Persulfide dioxygenase ETHE1, mitochondrial (ethe1), Danio rerio

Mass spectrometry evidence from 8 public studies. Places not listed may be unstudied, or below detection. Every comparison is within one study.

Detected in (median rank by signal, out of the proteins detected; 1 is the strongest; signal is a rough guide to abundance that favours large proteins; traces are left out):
- sperm; #860 of 4700 (1 study)
- liver; #920 of 5200 (1 study)
- atrium; #1200 of 5300 (1 study)
- ventricle; #1200 of 5000 (1 study)
- heart atrium; #560 of 830 (1 study)
- heart; #760 of 1200 (1 study)
- larva; #2400 of 6000 (1 study)
- PAC2 cells; #3300 of 6400 (1 study)
- larval trunk; #4200 of 6800 (1 study)